PC 18:0_20:2

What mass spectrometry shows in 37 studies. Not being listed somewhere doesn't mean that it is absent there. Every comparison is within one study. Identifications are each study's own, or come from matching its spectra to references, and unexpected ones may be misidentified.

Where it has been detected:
- liver (Mus musculus)  5 studies
- blood plasma (Homo sapiens)  4 studies
- MDA-MB-231 cells (Homo sapiens)  3 studies
- heart (Mus musculus)  2 studies
- blood plasma (Rattus norvegicus)  2 studies
- skeletal muscle (Danio rerio)  1 study
- tongue (Homo sapiens)  1 study
- dedifferentiated liposarcoma cells (Homo sapiens)  1 study
- blood serum (Homo sapiens)  1 study
- superior frontal grey matter (Homo sapiens)  1 study
- superior frontal white matter (Homo sapiens)  1 study
- superior parietal grey matter (Homo sapiens)  1 study
- superior parietal white matter (Homo sapiens)  1 study
- umbilical cord blood plasma (Homo sapiens)  1 study
- aortic valve (Homo sapiens)  1 study
- MCF-7 cells (Homo sapiens)  1 study
- T-47D cells (Homo sapiens)  1 study
- A549 cells (Homo sapiens)  1 study
- liver (Macaca fascicularis)  1 study
- blood serum (Macaca fascicularis)  1 study
- hepatic portal vein serum (Macaca fascicularis)  1 study
- adrenal gland (Mus musculus)  1 study
- brain (Mus musculus)  1 study
- brown adipose tissue (Mus musculus)  1 study
- eye (Mus musculus)  1 study
- kidney (Mus musculus)  1 study
- skeletal muscle (Mus musculus)  1 study
- small intestine (Mus musculus)  1 study
- testis (Mus musculus)  1 study
- white adipose tissue (Mus musculus)  1 study
- bone marrow-derived macrophages (Mus musculus)  1 study
- retina (Mus musculus)  1 study
- lung (Mus musculus)  1 study
- lung (Mus musculus with Mycobacterium tuberculosis)  1 study
- adipose tissue (Mus musculus)  1 study
- inguinal adipose tissue (Mus musculus)  1 study
- perigonadal adipose tissue (Mus musculus)  1 study
- KPC cells (Mus musculus)  1 study
- liver tumor (Mus musculus)  1 study
- blood serum (Mus musculus)  1 study
- CD8+ T cells (Mus musculus)  1 study
- cultured cells (Mycoplasma mycoides)  1 study
- white adipose tissue (Myotis lucifugus)  1 study
- blood serum (Rattus norvegicus)  1 study
- heart (Rattus norvegicus)  1 study
- lung (Rattus norvegicus)  1 study
- liver (Rattus norvegicus)  1 study
- brown adipose tissue (Rattus norvegicus)  1 study

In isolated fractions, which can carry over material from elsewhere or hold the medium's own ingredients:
- endothelial cells, extracellular vesicles (Mus musculus)  1 study
- heart, mitochondria (Mus musculus)  1 study

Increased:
- fibrotic vs mildly diseased section — tricuspid aortic valve tissue from female patients with fibro-calcific aortic valve disease — 2.4-fold (n=6)
- calcific vs mildly diseased section — tricuspid aortic valve tissue from female patients with fibro-calcific aortic valve disease — 2.5-fold (n=6)
- calcific vs mildly diseased section — bicuspid aortic valve tissue from male patients with fibro-calcific aortic valve disease — 2-fold (n=4)
- TLR4 ligand (48 h) vs untreated — bone marrow-derived macrophages from male C57BL/6J mice — 1.9-fold (n=4)
- TLR7 ligand (48 h) vs no ligand, both preloaded with acetylated LDL — bone marrow-derived macrophages from male C57BL/6J mice — 2.7-fold (n=4)
- TLR9 ligand (48 h) vs no ligand, both preloaded with acetylated LDL — bone marrow-derived macrophages from male C57BL/6J mice — 2.4-fold (n=4)
- TLR3 ligand (24 h) vs untreated — bone marrow-derived macrophages differentiated in culture from C57BL/6J mice — 1.6-fold (n=4)
- TLR4 ligand (24 h) vs untreated — bone marrow-derived macrophages differentiated in culture from C57BL/6J mice — 1.8-fold (n=4)
- TLR4 ligand (48 h) vs untreated — bone marrow-derived macrophages differentiated in culture from C57BL/6J mice — 2.1-fold (n=4)
- TLR4 ligand (48 h) vs untreated, wild type — bone marrow-derived macrophages from C57BL/6J mice — 1.9-fold (n=4)
- TLR4 ligand (48 h) vs untreated — bone marrow-derived macrophages from C57BL/6J mice — 2.2-fold (n=4)
- TLR4 ligand (48 h) vs untreated, in MyD88 knockout — bone marrow-derived macrophages from C57BL/6J mice — 1.6-fold (n=4)
- TLR3 ligand vs untreated — bone marrow-derived macrophages from C57BL/6J mice, wild-type — 1.5-fold (n=4)
- TLR4 ligand plus interferon-gamma vs untreated — bone marrow-derived macrophages from C57BL/6J mice, wild-type — 2.2-fold (n=4)
- Fads2 knockout vs wild type — brain of 8-10 week old male C57BL/6J mice — 2.7-fold (n=3)
- Fads2 knockout vs wild type — eye of 8-10 week old male C57BL/6J mice — 1.7-fold (n=3)
- Fads2 knockout vs wild type — kidney of 8-10 week old male C57BL/6J mice — 1.8-fold (n=3)
- chronic 10% CCl4 vs olive oil control — liver of adult male mice — 1.6-fold (n=6)
- acute 5% CCl4 vs olive oil control — liver of adult male mice — 1.7-fold (n=6)
- giredestrant plus palbociclib (7 days) vs DMSO — human MCF-7 breast cancer cells — 2.5-fold (n=4)
- radioresistant vs parental cells — human MDA-MB-231 breast cancer cells — 2.1-fold (n=5)
- Fads2 knockout vs wild type — testis of 8-10 week old male C57BL/6J mice — 4-fold (n=3)

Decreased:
- Pgd knockout vs Pgd flox/flox control — activated splenic CD8+ T cells from mice, cultured 24 h with anti-CD3, anti-CD28 and IL-2 — 1.6-fold (n=3)
- high-fat high-sugar diet vs chow diet control — liver of aged male cynomolgus macaques — 4.5-fold (n=3)
- SART1 knockout liver tumors vs wild type liver, at 18 months — liver tumors of male Alb-Cre mice aged 18 months vs livers of male Alb-Cre mice aged 18 months — 2.7-fold (n=3)
- Zeb1 stable knockdown vs shCtrl control — human MDA-MB-231 breast cancer cells — 7.2-fold (n=9)